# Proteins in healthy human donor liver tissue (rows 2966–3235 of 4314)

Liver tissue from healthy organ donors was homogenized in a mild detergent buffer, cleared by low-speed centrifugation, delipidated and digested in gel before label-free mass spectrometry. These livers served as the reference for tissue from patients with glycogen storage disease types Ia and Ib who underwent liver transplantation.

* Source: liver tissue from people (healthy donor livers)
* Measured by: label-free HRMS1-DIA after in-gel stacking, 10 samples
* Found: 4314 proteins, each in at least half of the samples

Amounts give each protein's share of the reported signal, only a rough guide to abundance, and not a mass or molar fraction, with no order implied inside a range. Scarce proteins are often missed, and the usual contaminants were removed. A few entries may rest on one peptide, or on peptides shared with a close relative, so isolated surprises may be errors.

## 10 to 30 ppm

| gene | name |
| --- | --- |
| AASDHPPT | L-aminoadipate-semialdehyde dehydrogenase-phosphopantetheinyl transferase |
| ADA | Adenosine deaminase |
| ADSS1 | Adenylosuccinate synthetase isozyme 1 |
| AIDA | Axin interactor, dorsalization-associated protein |
| ALG1 | Chitobiosyldiphosphodolichol beta-mannosyltransferase |
| ALG3 | Dol-P-Man:Man(5)GlcNAc(2)-PP-Dol alpha-1,3-mannosyltransferase |
| ALKBH7 | Alpha-ketoglutarate-dependent dioxygenase alkB homolog 7, mitochondrial |
| ALOX5 | Polyunsaturated fatty acid 5-lipoxygenase |
| ANAPC4 | Anaphase-promoting complex subunit 4 |
| ANKRD44 | Serine/threonine-protein phosphatase 6 regulatory ankyrin repeat subunit B |
| ARSB | Arylsulfatase B |
| ASCC2 | Activating signal cointegrator 1 complex subunit 2 |
| ATG16L1 | Autophagy-related protein 16-1 |
| ATG5 | Autophagy protein 5 |
| ATL2 | Atlastin-2 |
| ATXN10 | Ataxin-10 |
| BAZ1B | Tyrosine-protein kinase BAZ1B |
| BPI | Bactericidal permeability-increasing protein |
| BPNT2 | Golgi-resident adenosine 3',5'-bisphosphate 3'-phosphatase |
| BRCC3 | Lys-63-specific deubiquitinase BRCC36 |
| BYSL | Bystin |
| C11orf68 | UPF0696 protein C11orf68 |
| C19orf12 | Protein C19orf12 |
| C2 | Complement C2 |
| CAMP | Cathelicidin antimicrobial peptide |
| CASP3 | Caspase-3 |
| CASP7 | Caspase-7 |
| CAVIN2 | Caveolae-associated protein 2 |
| CC2D1A | Coiled-coil and C2 domain-containing protein 1A |
| CDC16 | Cell division cycle protein 16 homolog |
| CELF1 | CUGBP Elav-like family member 1 |
| CERT1 | Ceramide transfer protein |
| CHD4 | Chromodomain-helicase-DNA-binding protein 4 |
| CIAPIN1 | Anamorsin |
| CLCC1 | Chloride channel CLIC-like protein 1 |
| CLCN7 | H(+)/Cl(-) exchange transporter 7 |
| CNIH1 | Protein cornichon homolog 1 |
| CNOT7 | CCR4-NOT transcription complex subunit 7 |
| COG4 | Conserved oligomeric Golgi complex subunit 4 |
| COL3A1 | Collagen alpha-1(III) chain |
| COMMD1 | COMM domain-containing protein 1 |
| COMMD9 | COMM domain-containing protein 9 |
| COX11 | Cytochrome c oxidase assembly protein COX11, mitochondrial |
| CROT | Peroxisomal carnitine O-octanoyltransferase |
| CSNK1D/CSNK1E | Casein kinase I isoform delta |
| CSTF3 | Cleavage stimulation factor subunit 3 |
| CTPS2 | CTP synthase 2 |
| CTSA | Lysosomal protective protein |
| CTSH | Pro-cathepsin H |
| CYP2C18 | Cytochrome P450 2C18 |
| CYP4A22 | Cytochrome P450 4A22 |
| CYRIA | CYFIP-related Rac1 interactor A |
| DCTN4 | Dynactin subunit 4 |
| DDO | D-aspartate oxidase |
| DERA | Deoxyribose-phosphate aldolase |
| DHRS2 | Dehydrogenase/reductase SDR family member 2, mitochondrial |
| DNAJB12 | DnaJ homolog subfamily B member 12 |
| DNAJB4 | DnaJ homolog subfamily B member 4 |
| DNAJB9 | DnaJ homolog subfamily B member 9 |
| DNAJC10 | DnaJ homolog subfamily C member 10 |
| DOCK7 | Dedicator of cytokinesis protein 7 |
| DOLPP1 | Dolichyldiphosphatase 1 |
| DPP6 | A-type potassium channel modulatory protein DPP6 |
| DPP7 | Dipeptidyl peptidase 2 |
| DSG2 | Desmoglein-2 |
| EIF2AK2 | Interferon-induced, double-stranded RNA-activated protein kinase |
| EIF4B | Eukaryotic translation initiation factor 4B |
| EIF4H | Eukaryotic translation initiation factor 4H |
| ELAC2 | Zinc phosphodiesterase ELAC protein 2 |
| ELP2 | Elongator complex protein 2 |
| EMC7 | Endoplasmic reticulum membrane protein complex subunit 7 |
| EMD | Emerin |
| EMILIN1 | EMILIN-1 |
| ENG | Endoglin |
| ERLEC1 | Endoplasmic reticulum lectin 1 |
| ERO1B | ERO1-like protein beta |
| ESRP2 | Epithelial splicing regulatory protein 2 |
| EXOSC2 | Exosome complex component RRP4 |
| FAAH | Fatty-acid amide hydrolase 1 |
| FAF1 | FAS-associated factor 1 |
| FAM98C | Protein FAM98C |
| FBXO22 | F-box only protein 22 |
| FGD4 | FYVE, RhoGEF and PH domain-containing protein 4 |
| FMO2 | Flavin-containing monooxygenase 2 |
| FUNDC2 | FUN14 domain-containing protein 2 |
| FUOM | Fucose mutarotase |
| G3BP2 | Ras GTPase-activating protein-binding protein 2 |
| GALNS | N-acetylgalactosamine-6-sulfatase |
| GBA3 | Cytosolic beta-glucosidase |
| GBP7 | Guanylate-binding protein 7 |
| GFER | FAD-linked sulfhydryl oxidase ALR |
| GIPC2 | PDZ domain-containing protein GIPC2 |
| GLIPR2 | Golgi-associated plant pathogenesis-related protein 1 |
| GLT8D1 | Glycosyltransferase 8 domain-containing protein 1 |
| GNS | N-acetylglucosamine-6-sulfatase |
| GPD1L | Glycerol-3-phosphate dehydrogenase 1-like protein |
| GPX3 | Glutathione peroxidase 3 |
| GRSF1 | G-rich sequence factor 1 |
| GSK3B | Glycogen synthase kinase-3 beta |
| GSTM4 | Glutathione S-transferase Mu 4 |
| GUCY1B1 | Guanylate cyclase soluble subunit beta-1 |
| HERC4 | Probable E3 ubiquitin-protein ligase HERC4 |
| HIP1 | Huntingtin-interacting protein 1 |
| HLA-DPA1 | HLA class II histocompatibility antigen, DP alpha 1 chain |
| HPF1 | Histone PARylation factor 1 |
| HPR | Haptoglobin-related protein |
| HSP90AA4P | Putative heat shock protein HSP 90-alpha A4 |
| HSPA4L | Heat shock 70 kDa protein 4L |
| IFIT5 | Interferon-induced protein with tetratricopeptide repeats 5 |
| IGHV3-7 | Immunoglobulin heavy variable 3-7 |
| IGHV4-61/IGHV4-39/IGHV4-59/… | Immunoglobulin heavy variable 4-61 |
| IGKV3-15 | Immunoglobulin kappa variable 3-15 |
| IL16 | Pro-interleukin-16 |
| IMPA1 | Inositol monophosphatase 1 |
| ISG15 | Ubiquitin-like protein ISG15 |
| ISYNA1 | Inositol-3-phosphate synthase 1 |
| KLKB1 | Plasma kallikrein |
| LAD1 | Ladinin-1 |
| LARS2 | Leucine--tRNA ligase, mitochondrial |
| LLGL2 | LLGL scribble cell polarity complex component 2 |
| LMO7 | LIM domain only protein 7 |
| LPXN | Leupaxin |
| LSM8 | U6 snRNA-associated Sm-like protein LSm8 |
| M6PR | Cation-dependent mannose-6-phosphate receptor |
| MAP2K4 | Dual specificity mitogen-activated protein kinase kinase 4 |
| MARCO | Macrophage receptor MARCO |
| MECR | Enoyl-[acyl-carrier-protein] reductase, mitochondrial |
| MGAT2 | Alpha-1,6-mannosyl-glycoprotein 2-beta-N-acetylglucosaminyltransferase |
| MICOS13 | MICOS complex subunit MIC13 |
| MIPEP | Mitochondrial intermediate peptidase |
| MMP9 | Matrix metalloproteinase-9 |
| MON2 | Protein MON2 homolog |
| MRPL1 | Large ribosomal subunit protein uL1m |
| MRPL27 | Large ribosomal subunit protein bL27m |
| MRPS12 | Small ribosomal subunit protein uS12m |
| MSTO1 | Protein misato homolog 1 |
| MTMR14 | Phosphatidylinositol-3,5-bisphosphate 3-phosphatase MTMR14 |
| MYO1E | Unconventional myosin-Ie |
| NAA25 | N-alpha-acetyltransferase 25, NatB auxiliary subunit |
| NBAS | NBAS subunit of NRZ tethering complex |
| NCBP1 | Nuclear cap-binding protein subunit 1 |
| NCEH1 | Neutral cholesterol ester hydrolase 1 |
| NCF4 | Neutrophil cytosol factor 4 |
| NCKAP1 | Nck-associated protein 1 |
| NCKIPSD | NCK-interacting protein with SH3 domain |
| NELFB | Negative elongation factor B |
| NFS1 | Cysteine desulfurase |
| NHERF2 | Na(+)/H(+) exchange regulatory cofactor NHE-RF2 |
| NHP2 | H/ACA ribonucleoprotein complex subunit 2 |
| NIBAN2 | Protein Niban 2 |
| NISCH | Nischarin |
| NLRX1 | NLR family member X1 |
| NMT2 | Glycylpeptide N-tetradecanoyltransferase 2 |
| NOS3 | Nitric oxide synthase 3 |
| NT5E | 5'-nucleotidase |
| NUBPL | Iron-sulfur cluster transfer protein NUBPL |
| NUCB1 | Nucleobindin-1 |
| NUDT8 | Mitochondrial coenzyme A diphosphatase NUDT8 |
| NUMB | Protein numb homolog |
| NUP133 | Nuclear pore complex protein Nup133 |
| NUP210 | Nuclear pore membrane glycoprotein 210 |
| OAS2 | 2'-5'-oligoadenylate synthase 2 |
| OGT | UDP-N-acetylglucosamine--peptide N-acetylglucosaminyltransferase 110 kDa subunit |
| OMA1 | Metalloendopeptidase OMA1, mitochondrial |
| OSBPL11 | Oxysterol-binding protein-related protein 11 |
| OSGEP | tRNA N6-adenosine threonylcarbamoyltransferase |
| OSTF1 | Osteoclast-stimulating factor 1 |
| OVCA2 | Esterase OVCA2 |
| OXNAD1 | Oxidoreductase NAD-binding domain-containing protein 1 |
| PALM2AKAP2 | PALM2-AKAP2 fusion protein |
| PANK1 | Pantothenate kinase 1 |
| PARL | Presenilin-associated rhomboid-like protein, mitochondrial |
| PDCD10 | Programmed cell death protein 10 |
| PDLIM2 | PDZ and LIM domain protein 2 |
| PDSS2 | All trans-polyprenyl-diphosphate synthase PDSS2 |
| PEX10 | Peroxisome biogenesis factor 10 |
| PEX14 | Peroxisomal membrane protein PEX14 |
| PIK3C2A | Phosphatidylinositol 4-phosphate 3-kinase C2 domain-containing subunit alpha |
| PIK3CA | Phosphatidylinositol 4,5-bisphosphate 3-kinase catalytic subunit alpha isoform |
| PIK3R1 | Phosphatidylinositol 3-kinase regulatory subunit alpha |
| PIP4K2A | Phosphatidylinositol 5-phosphate 4-kinase type-2 alpha |
| PIP4P1 | Type 1 phosphatidylinositol 4,5-bisphosphate 4-phosphatase |
| PLA2G2A | Phospholipase A2, membrane associated |
| PLBD2 | Putative phospholipase B-like 2 |
| PLOD1 | Procollagen-lysine,2-oxoglutarate 5-dioxygenase 1 |
| PLRG1 | Pleiotropic regulator 1 |
| PNKP | Bifunctional polynucleotide phosphatase/kinase |
| PPAT | Amidophosphoribosyltransferase |
| PRKAR2B | cAMP-dependent protein kinase type II-beta regulatory subunit |
| PRPF3 | U4/U6 small nuclear ribonucleoprotein Prp3 |
| PTGFRN | Prostaglandin F2 receptor negative regulator |
| PUDP | Pseudouridine-5'-phosphatase |
| PWP1 | Periodic tryptophan protein 1 homolog |
| RAB12 | Ras-related protein Rab-12 |
| RAB3GAP2 | Rab3 GTPase-activating protein non-catalytic subunit |
| RAB4B | Ras-related protein Rab-4B |
| RANGAP1 | Ran GTPase-activating protein 1 |
| RAPH1 | Ras-associated and pleckstrin homology domains-containing protein 1 |
| RBX1 | E3 ubiquitin-protein ligase RBX1 |
| RDH5 | Retinol dehydrogenase 5 |
| RETREG2 | Reticulophagy regulator 2 |
| RFC3 | Replication factor C subunit 3 |
| RIC8A | Chaperone Ric-8A |
| RNF170 | E3 ubiquitin-protein ligase RNF170 |
| ROCK1 | Rho-associated protein kinase 1 |
| RPF2 | Ribosome production factor 2 homolog |
| RPL39/RPL39P5 | Large ribosomal subunit protein eL39 |
| RRP1 | Ribosomal RNA processing protein 1 homolog A |
| RRP12 | RRP12-like protein |
| RXRA | Retinoic acid receptor RXR-alpha |
| SAA1 | Serum amyloid A-1 protein |
| SBF1 | Myotubularin-related protein 5 |
| SHC1 | SHC-transforming protein 1 |
| SHROOM2 | Protein Shroom2 |
| SIRT2 | NAD-dependent protein deacetylase sirtuin-2 |
| SLC25A17 | Peroxisomal membrane protein PMP34 |
| SLC26A1 | Sulfate anion transporter 1 |
| SLC33A1 | Acetyl-coenzyme A transporter 1 |
| SLC38A7 | Sodium-coupled neutral amino acid transporter 7 |
| SLC66A2 | Solute carrier family 66 member 2 |
| SLFN12L | Schlafen family member 12-like |
| SNAP23 | Synaptosomal-associated protein 23 |
| SOD3 | Extracellular superoxide dismutase [Cu-Zn] |
| SPNS2 | Sphingosine-1-phosphate transporter SPNS2 |
| SQSTM1 | Sequestosome-1 |
| SRI | Sorcin |
| STAB2 | Stabilin-2 |
| STAT6 | Signal transducer and activator of transcription 6 |
| STK38 | Serine/threonine-protein kinase 38 |
| SUPT6H | Transcription elongation factor SPT6 |
| SUPV3L1 | ATP-dependent RNA helicase SUPV3L1, mitochondrial |
| SUSD2 | Sushi domain-containing protein 2 |
| SYNE2 | Nesprin-2 |
| SYTL4 | Synaptotagmin-like protein 4 |
| TBC1D13 | TBC1 domain family member 13 |
| TBC1D9B | TBC1 domain family member 9B |
| TIAL1 | Nucleolysin TIAR |
| TLN2 | Talin-2 |
| TMLHE | Trimethyllysine dioxygenase, mitochondrial |
| TNPO3 | Transportin-3 |
| TOR1B | Torsin-1B |
| TP53I3 | Quinone oxidoreductase PIG3 |
| TPRG1L | Tumor protein p63-regulated gene 1-like protein |
| TRAPPC5 | Trafficking protein particle complex subunit 5 |
| TRIM21 | E3 ubiquitin-protein ligase TRIM21 |
| TRIM22 | E3 ubiquitin-protein ligase TRIM22 |
| TRIP10 | Cdc42-interacting protein 4 |
| TRMT1L | tRNA (guanine(27)-N(2))-dimethyltransferase |
| TSPAN13 | Tetraspanin-13 |
| TSPAN14 | Tetraspanin-14 |
| TSPAN4 | Tetraspanin-4 |
| TSTD1 | Thiosulfate:glutathione sulfurtransferase |
| TTC9C | Tetratricopeptide repeat protein 9C |
| TUBB1 | Tubulin beta-1 chain |
| UBE3A | Ubiquitin-protein ligase E3A |
| UBE3C | Ubiquitin-protein ligase E3C |
| UBTF | Nucleolar transcription factor 1 |
| UCHL1 | Ubiquitin carboxyl-terminal hydrolase isozyme L1 |
| UGT3A1 | UDP-glucuronosyltransferase 3A1 |
| UQCRB | Cytochrome b-c1 complex subunit 7 |
| UQCRH | Cytochrome b-c1 complex subunit 6, mitochondrial |
| USP4 | Ubiquitin carboxyl-terminal hydrolase 4 |
| USP6NL | USP6 N-terminal-like protein |
| UTP15 | U3 small nucleolar RNA-associated protein 15 homolog |
| UTRN | Utrophin |
| VPS26C | Vacuolar protein sorting-associated protein 26C |
| WASH3P/WASH2P | Putative WAS protein family homolog 3 |
| WASHC4 | WASH complex subunit 4 |
| WDR11 | WD repeat-containing protein 11 |
| ZNF207 | BUB3-interacting and GLEBS motif-containing protein ZNF207 |